Title: Signal recognition particle 9 kDa protein (Srp9), Mus musculus

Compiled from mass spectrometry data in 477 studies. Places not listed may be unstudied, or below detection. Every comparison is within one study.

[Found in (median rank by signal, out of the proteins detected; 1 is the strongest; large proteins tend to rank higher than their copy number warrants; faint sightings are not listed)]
- mini-oocytes: #320 of 6000 (1 study)
- Paneth cells (Mus musculus with Salmonella enterica): #380 of 4600 (1 study)
- Paneth cells: #440 of 4600 (1 study)
- pancreas: #560 of 7000 (3 studies, 270 to 610)
- pancreatic beta cells: #390 of 2700 (2 studies, 380 to 390)
- bone marrow inflammatory monocytes: #850 of 6700 (1 study)
- spinal cord stem cell cultures: #940 of 7700 (1 study)
- Hepa 1-6 cells: #850 of 6100 (2 studies, 420 to 1300)
- MIN6 cells: #980 of 5600 (2 studies, 820 to 1100)
- lung adenocarcinoma cells: #1000 of 5500 (1 study)
- pancreatic islets: #1000 of 5700 (6 studies, 790 to 2000)
- spermatocytes: #1200 of 7000 (1 study)
- pancreatic cancer organoids: #1000 of 5100 (1 study)
- full-grown oocytes: #930 of 4200 (1 study)
- liver sinusoidal endothelial cells: #1200 of 6500 (1 study)
- thymus: #1300 of 7800 (3 studies, 1100 to 1400)
- small cell lung cancer cells: #1200 of 5700 (1 study)
- peritoneal macrophages: #1300 of 6800 (1 study)
- stomach: #1400 of 8000 (2 studies, 1200 to 1700)
- oocytes and preimplantation embryos: #890 of 2600 (1 study)
- BMA3.1A7 cells: #1300 of 5500 (1 study)
- CD4+ T cells: #1400 of 6600 (8 studies, middle half 1300 to 2000)
- activated splenocytes: #1300 of 5000 (1 study)
- spleen: #1500 of 6800 (10 studies, middle half 1300 to 2500)
- cardiac outflow tract: #1500 of 6200 (1 study)
- B16 cells: #1400 of 5600 (1 study)
- submandibular gland: #1200 of 3900 (1 study)
- CD8+ T cells: #1600 of 6500 (14 studies, middle half 1200 to 2400)
- pancreatic epithelial cells: #1500 of 5400 (1 study)
- pluripotent stem cells: #1700 of 7000 (1 study)
- splenic red pulp macrophages: #1700 of 6400 (1 study)
- round spermatids: #1700 of 6100 (2 studies, 1500 to 1800)
- Renca cells: #640 of 920 (1 study)
- Hoxb8-derived macrophages: #1600 of 5100 (2 studies, 1300 to 1800)
- liver-recruited macrophages: #1500 of 4600 (1 study)
- leukemia stem cells: #1700 of 6100 (2 studies, 1100 to 2400)
- microglia: #1700 of 6100 (8 studies, middle half 1300 to 2500)
- calvarial osteoblasts: #1500 of 4800 (1 study)
- mammary tumor cells: #1200 of 2800 (2 studies, 1000 to 1400)
- hematopoietic progenitor cells: #1800 of 6600 (1 study)
- natural killer cells: #1500 of 4600 (2 studies, 790 to 2200)
- intestinal epithelial cells: #1900 of 7300 (1 study)
- testis: #1800 of 6600 (6 studies, 810 to 3000)
- oocytes: #1400 of 3600 (3 studies, 910 to 2400)
- jejunum: #1700 of 5400 (3 studies, 1300 to 1800)
- colon: #2100 of 8200 (4 studies, 1300 to 2300)
- macrophages: #1700 of 5500 (2 studies)
- embryonic stem cells: #1600 of 5000 (23 studies, middle half 1300 to 2100)
- primary myoblasts: #1700 of 5000 (2 studies, 1200 to 2100)
- J774A.1 cells: #1800 of 5900 (1 study)
- RAW264.7 cells: #1700 of 5300 (3 studies, 1500 to 2300)
- Hoxb8 progenitor cells: #1600 of 4800 (1 study)
- γδT17 cells: #1800 of 6100 (1 study)
- GT1-7 cells: #1400 of 3700 (1 study)
- B16-F10 cells: #2000 of 7400 (1 study)
- muscle-tendon junction: #1400 of 3400 (1 study)
- Neuro-2a cells: #1700 of 5200 (4 studies, 860 to 1900)
- blood progenitor cells: #2100 of 8300 (1 study)
- bone marrow-derived macrophages (Mus musculus with Mycobacterium avium): #1100 of 2100 (1 study)
- ovary: #2000 of 6900 (2 studies, 1800 to 2100)
- astrocytes: #2000 of 6800 (2 studies, 1900 to 2000)
- morula: #1600 of 4300 (2 studies, 1000 to 2100)
- MEF cells: #1700 of 5100 (1 study)
- retina: #1800 of 5400 (6 studies, 1400 to 3700)
- tendon: #1500 of 3600 (1 study)
- cultured microglia: #2100 of 7000 (1 study)
- lens: #1400 of 3100 (2 studies, 1300 to 1500)
- BV-2 cells: #2000 of 6100 (4 studies, 1400 to 3100)
- hepatoma cells: #2400 of 8600 (1 study)
- reticulocytes: #1100 of 2000 (1 study)
- muscle stem cells: #2000 of 5900 (2 studies, 1500 to 2400)
- anterior presomitic mesoderm: #2200 of 7500 (1 study)
- cytotoxic T cells: #2100 of 6600 (5 studies, 1600 to 2500)
- somites: #2200 of 7500 (1 study)
- posterior presomitic mesoderm: #2200 of 7400 (1 study)
- splenic CD4+ T cells: #1100 of 1700 (1 study)
- embryonic fibroblasts: #2100 of 6400 (20 studies, middle half 1700 to 2400)
- CGR8 cells: #2000 of 6000 (1 study)
- sublingual gland: #1600 of 3900 (1 study)
- bone marrow-derived macrophages: #2100 of 6100 (9 studies, middle half 1400 to 2300)
- blood basophils: #1600 of 3700 (1 study)
- cancer-associated fibroblasts: #2000 of 5500 (1 study)
- Ba/F3 cells: #2000 of 5300 (2 studies, 1600 to 2400)
- spermatogonia: #2100 of 5900 (2 studies, 1700 to 2500)
- hepatocytes: #2200 of 6600 (3 studies, 800 to 2700)
- blastocyst: #1900 of 5100 (2 studies, 1600 to 2300)
- intestine: #2400 of 7800 (2 studies, 2000 to 2800)
- lung fibroblasts: #2300 of 7100 (1 study)
- retinal progenitor cells: #1900 of 4700 (1 study)
- preosteoclasts: #2100 of 5600 (1 study)
- neural retina: #2200 of 6200 (2 studies)
- lymph node T cells: #2300 of 7000 (1 study)
- liver: #2000 of 5300 (59 studies, middle half 1600 to 2600)
- kidney medullary cells: #1900 of 4200 (1 study)
- spinal cord macrophages: #2600 of 8400 (1 study)
- skeletal muscle: #1900 of 4200 (6 studies, 1500 to 2700)
- Hoxb8-FL cells: #1500 of 2600 (1 study)
- C2C12 myotubes: #1800 of 3800 (3 studies, 1100 to 2200)
- neural progenitor cells: #2000 of 4600 (2 studies, 1300 to 2700)
- reprogrammed hepatocytes: #1800 of 3800 (1 study)
- mIMCD-3 cells: #2100 of 5100 (2 studies, 1100 to 3100)
- embryo head: #2500 of 7400 (1 study)
- renal proximal tubule cells: #1400 of 2000 (1 study)
- cortical neurons: #2400 of 6500 (4 studies, 1800 to 4600)
- right atrium: #2200 of 5500 (2 studies, 1600 to 2800)
- MPC3 cells: #1500 of 2500 (1 study)
- intestinal organoids: #2200 of 5300 (2 studies, 1300 to 3100)
- cortical GFP-negative cells: #1900 of 3900 (2 studies, 1400 to 2400)
- pre-B cells: #1700 of 3000 (2 studies)
- NIH-3T3 cells: #2100 of 4600 (6 studies, 1900 to 3000)
- bone marrow neutrophils: #1900 of 3700 (2 studies, 1600 to 2200)
- activated B cells: #2700 of 7800 (2 studies, 2300 to 3100)
- adipose tissue: #2500 of 6500 (1 study)
- preMegE bone marrow progenitors: #2000 of 4200 (1 study)
- heart: #2200 of 5200 (8 studies, middle half 1900 to 2700)
- MutuDC cells: #2500 of 6400 (1 study)
- tenocytes: #2400 of 6200 (1 study)
- neuroblastoma tumor: #2800 of 8200 (2 studies, 1500 to 4100)
- naive CD4+ T cells: #1900 of 3800 (2 studies, 1700 to 2100)
- neural stem cells: #2000 of 4000 (3 studies, 1600 to 2400)
- lung: #2400 of 6000 (12 studies, middle half 2300 to 3000)
- kidney: #2600 of 6600 (12 studies, middle half 2200 to 2900)
- spleen T cells: #1800 of 3300 (1 study)
- preCFU-E bone marrow progenitors: #2100 of 4400 (1 study)
- left atrium: #2300 of 5300 (2 studies, 1700 to 2900)
- mast cells: #2600 of 6600 (1 study)
- bEnd.3 cells: #2300 of 5300 (2 studies, 2100 to 2500)
- IMG microglial cells: #2800 of 7700 (2 studies, 2500 to 3100)
- C2C12 cells: #2500 of 6100 (2 studies, 2000 to 3000)
- tibialis anterior muscle: #1800 of 3000 (1 study)
- marginal zone B cells: #2300 of 4900 (1 study)
- immortalized macrophages: #2300 of 4900 (1 study)
- splenic marginal zone B cells: #2300 of 4900 (1 study)
- dorsal root ganglion: #2900 of 7900 (3 studies, 2300 to 4500)
- brown adipose tissue: #2500 of 6000 (5 studies, 1400 to 4800)
- immortalized bone marrow-derived macrophages: #2200 of 4400 (5 studies, 1500 to 2700)
- bone marrow pro/pre-B cells: #2100 of 4200 (1 study)
- B cells: #2700 of 6800 (2 studies)
- head: #2500 of 5800 (1 study)
- right ventricle: #2300 of 4900 (2 studies, 1900 to 2800)
- ML-1 cells: #2800 of 7000 (1 study)
- brain endothelial cells: #2500 of 5500 (3 studies, 2400 to 4600)
- embryo: #2500 of 5700 (1 study)
- LLC cells: #2500 of 5500 (1 study)
- neocortex: #2400 of 5100 (1 study)
- spinal cord: #2500 of 5400 (2 studies, 1100 to 3800)
- T cells: #2600 of 6100 (3 studies, 1500 to 3100)
- cerebellum: #2800 of 6600 (5 studies, 2200 to 3400)
- hypothalamus: #2700 of 6300 (5 studies, 1400 to 3400)
- Y1 cells: #2000 of 3400 (1 study)
- AML12 cells: #2200 of 4100 (3 studies, 2100 to 2300)
- embryonic cerebral cortex: #2800 of 6200 (2 studies, 2100 to 3500)
- AML cells: #2700 of 5600 (1 study)
- granulosa cells: #2100 of 3200 (1 study)
- quadriceps muscle: #2500 of 4700 (2 studies)
- hippocampal neurons: #3300 of 8000 (1 study)
- hippocampus: #2800 of 5800 (18 studies, middle half 2200 to 3500)
- CLU177 cells: #2400 of 4100 (1 study)
- iKras PDAC cells: #2700 of 5100 (1 study)
- soleus muscle: #2700 of 5100 (2 studies, 2400 to 2900)
- hippocampal CA pyramidal cell layer: #2300 of 3800 (1 study)
- subcutaneous white adipose tissue: #3100 of 6900 (2 studies, 3100 to 3200)
- fibroblasts: #3400 of 7900 (1 study)
- gastrocnemius muscle: #2600 of 4700 (2 studies, 2400 to 2900)
- cecum: #2500 of 4200 (1 study)
- glomerulus: #3300 of 7400 (2 studies, 3200 to 3400)
- small intestine epithelium: #2500 of 4200 (2 studies, 2100 to 2900)
- epididymal white adipose tissue: #2900 of 5500 (4 studies, 2400 to 3100)
- bone marrow monocytes: #2500 of 4100 (1 study)
- brain: #3200 of 6700 (16 studies, middle half 2400 to 4100)
- left ventricle: #2700 of 4900 (3 studies, 2000 to 2800)
- cortico-hippocampal neurons: #2500 of 4000 (1 study)
- kidney tubules: #3100 of 6100 (2 studies, 2900 to 3200)
- spinal cord neural stem cells: #2900 of 5400 (1 study)
- sperm: #2700 of 4600 (2 studies, 2400 to 3000)
- Th2 cells: #3400 of 7200 (2 studies, 2300 to 4400)
- LM3 cells: #3100 of 5800 (1 study)
- cardiomyocytes: #3100 of 5800 (2 studies, 2400 to 3700)
- skin fibroblasts: #3000 of 5400 (1 study)
- spleen B cells: #3200 of 5900 (2 studies, 2500 to 3800)
- heart left ventricle: #2700 of 4200 (1 study)
- T-cell blasts: #2600 of 4100 (1 study)
- lung neutrophils: #2600 of 4000 (2 studies, 2300 to 2900)
- peritoneal exudate cells: #2900 of 4700 (1 study)
- alveolar type 2 cells: #2500 of 3700 (1 study)
- MII oocytes: #3000 of 5200 (2 studies, 2700 to 3300)
- Hoxb8-derived neutrophils: #2700 of 3900 (1 study)
- pancreatic cancer cells: #3600 of 7100 (1 study)
- cerebral cortex: #3600 of 7000 (5 studies, 2600 to 5500)
- late 2-cell embryo: #3100 of 5200 (2 studies, 2700 to 3500)
- small intestine: #3600 of 6900 (1 study)
- gastruloids: #3100 of 5000 (1 study)
- Th17 cells: #3000 of 4600 (2 studies, 2200 to 3800)
- late 1-cell embryo: #3200 of 5200 (2 studies, 3000 to 3500)
- sciatic nerve: #3400 of 5800 (4 studies, 2100 to 5000)
- pericytes: #3200 of 5000 (1 study)
- visceral adipose tissue: #3600 of 6300 (2 studies, 2600 to 4600)
- activated CD4+ T cells: #3100 of 4400 (1 study)
- gonadal white adipocytes: #4100 of 7600 (1 study)
- blood myeloid cells: #3600 of 6000 (1 study)
- glomeruli: #4600 of 9700 (1 study)
- colon epithelial cells: #3600 of 5800 (4 studies, 2600 to 4700)
- aorta: #3300 of 4800 (1 study)
- prefrontal cortex: #3900 of 6400 (1 study)
- thoracic aorta: #4300 of 7900 (1 study)
- cortex: #4000 of 6700 (1 study)
- forebrain: #4300 of 7600 (1 study)
- NSC-34 cells: #3900 of 6300 (1 study)
- nucleus accumbens: #3600 of 5400 (1 study)
- ileum: #3900 of 6100 (1 study)
- colon epithelium (Mus musculus with Citrobacter rodentium): #4000 of 6300 (1 study)
- subcutaneous adipose tissue: #4700 of 8700 (1 study)
- thalamus: #4800 of 8800 (1 study)
- lung tumor: #3800 of 5500 (1 study)
- N9 microglia: #4200 of 6300 (1 study)
- kidney glomerulus: #5000 of 8800 (1 study)
- striatum: #4900 of 7800 (3 studies, 2400 to 5000)
- primary neurons: #5400 of 9200 (1 study)
- mammary xenograft tumor (Homo sapiens with Mus musculus): #5400 of 8100 (1 study)

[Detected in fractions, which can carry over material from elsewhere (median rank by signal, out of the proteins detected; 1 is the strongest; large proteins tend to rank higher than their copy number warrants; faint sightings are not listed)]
- heart, decellularized extracellular matrix: #220 of 2600 (1 study)
- B16-F10 cells, protein aggregates: #170 of 1400 (1 study)
- RAW264.7 cells, exosomes: #230 of 790 (1 study)
- bone marrow neutrophils, neutrophil extracellular traps: #850 of 4600 (1 study)
- T-cell blasts, T-cell immunological synaptosomes: #810 of 3300 (1 study)
- liver, nuclear extract: #1200 of 6500 (1 study)
- kidney, nuclear extract: #1200 of 7200 (1 study)
- mesothelial cells, cytosol: #1200 of 4200 (1 study)
- bone marrow, cytoplasm: #1600 of 7300 (1 study)
- liver, cytoplasm: #1500 of 6600 (1 study)
- gonadal white adipocytes, culture medium: #1600 of 6900 (1 study)
- small intestinal epithelial cells, cytosol: #1400 of 4900 (1 study)
- cortical neuron soma, soma: #1700 of 5800 (1 study)
- mesothelial cells, membranes: #1700 of 6000 (1 study)
- C2C12 cells, cytoplasm: #2000 of 6900 (1 study)

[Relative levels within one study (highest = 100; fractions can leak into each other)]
- blastocyst 100, 8-cell embryo 63, morula 60, 4-cell embryo 42, down to late 1-cell embryo 34
- microglia 100, BV-2 cells 65, cultured microglia 32
- liver 100, kidney 71, brain 43
- fractions of neural stem cells: cytosol 100, whole 78, nucleus 45
- fractions of 4T1 cells: large extracellular vesicles 100, small extracellular vesicles 87, motile vesicles 86, 2800 g pellet 62, down to blebbisomes 35

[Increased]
- mouse oocytes and preimplantation embryos; 8-cell embryo vs 4-cell embryo: 1.5-fold (n=3)
- mouse embryonic stem cell-derived gastruloids; 120 h vs 0 h: 2.3-fold (n=3)
- heart tissue of mice; heterozygous Chchd10 mutant knock-in vs wild type: 1.5-fold (n=4)
- oocyte-like cells (mini-oocytes) induced in culture from mouse embryonic stem cells vs fully grown oocytes collected from ovaries of mice; 4F mini-oocytes (day 21) vs in vivo fully grown oocytes: 3-fold (n=3)
- oocyte-like cells (mini-oocytes) induced in culture from mouse embryonic stem cells vs fully grown oocytes collected from ovaries of mice; 8F mini-oocytes (day 21) vs in vivo fully grown oocytes: 3-fold (n=3)
- mouse NIH-3T3 fibroblasts; valinomycin vs vehicle: 1.6-fold (n=3)
- mouse NIH/3T3 fibroblasts; cycloheximide vs control: 1.6-fold (n=4)

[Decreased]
- EpCAM+ colonic epithelial cells sorted from distal colon of C57BL/6 mice; wild-type C. rodentium-attached cells (6 dpi) vs uninfected: 1.4-fold (n=3)
- EpCAM+ colonic epithelial cells sorted from distal colon of C57BL/6 mice; CRM12 C. rodentium-attached cells (6 dpi) vs uninfected: 1.6-fold (n=3)
- EpCAM+ colonic epithelial cells sorted from distal colon of C57BL/6 mice; C. rodentium-attached vs non-attached cells, wild-type infection at 6 dpi: 1.8-fold (n=3)
- EpCAM+ colonic epithelial cells sorted from distal colon of C57BL/6 mice; C. rodentium-attached vs non-attached cells, CRM12 infection at 6 dpi: 1.7-fold (n=3)
- neutrophils differentiated from mouse Hoxb8 cells for 4 days vs mouse Hoxb8 cell-derived progenitors, before differentiation; day 4 neutrophils vs day 0 progenitors, control cells: 2.2-fold (n=3)
- ileum of mice; treated vs untreated: 2.2-fold (n=8)
- liver of mice; liver-specific Lonp1 knockout vs wild type: 1.7-fold (n=3)
- quiescent primary lung fibroblasts from mice, grown to confluence in culture; 32 °C vs 37 °C, both in 350 mOsm/l medium: 1.4-fold (n=2)
- cultured primary mouse mast cells; IgE and IL-33 vs untreated: 1.9-fold (n=4)
- allograft tumors of mouse melanoma cells grown in C57BL/6 mice; Ndufs4 knockout vs non-targeting control: 1.7-fold (n=4)
- mouse NIH-3T3 fibroblasts; valinomycin with oleic acid vs valinomycin alone: quantified only in Valinomycin (n=3)
- right ventricle of mice; Pkp2 conditional knockout vs control: 1.3-fold (n=5)
- splenic B cells from adult C57BL/6J mice; fluvastatin pre-treatment vs none, both LPS + IL-4 in normal medium: 1.7-fold (n=4)

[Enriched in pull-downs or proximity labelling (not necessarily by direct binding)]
- mitotic lysate pellet of metaphase-arrested mouse E14Tg2a embryonic stem cells; flow-sorted mitotic chromosomes vs mitotic lysate pellet: quantified only in Sorted chromosomes (n=3)
- anti-FLAG pull-downs from culture supernatant of mouse SIM-A9 microglial cells with doxycycline-induced HMGB1 expression; p3xFlag-HMGB1 pull-down vs non-tagged HMGB1 control, both LPS-treated: 15-fold (n=3)

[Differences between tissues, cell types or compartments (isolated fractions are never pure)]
- Mus musculus; kidney vs brain: 1.6-fold higher (n=2)
- Mus musculus nuclear extract; kidney vs liver, ZT7: 2-fold lower (n=3)
- Mus musculus; liver vs brain: 2.3-fold higher (n=2)
- Mus musculus nuclear extract; lung vs liver, ZT7: 2.8-fold lower (n=3)
- mouse neural stem cells; nucleus vs whole cell input: 1.7-fold lower (n=4)
- mouse neural stem cells; nucleus vs cytosol: 2.2-fold lower (n=4)
- Mus musculus; pDC vs cDC1: 1.5-fold higher (n=4)
- Mus musculus; pDC vs cDC2: 3.1-fold higher (n=4)
- Mus musculus T-cell blasts; TIS vs parental cell lysate: 20-fold higher (n=3)
- Mus musculus T-cell blasts; exosomes vs parental cell lysate: 3-fold higher (n=3)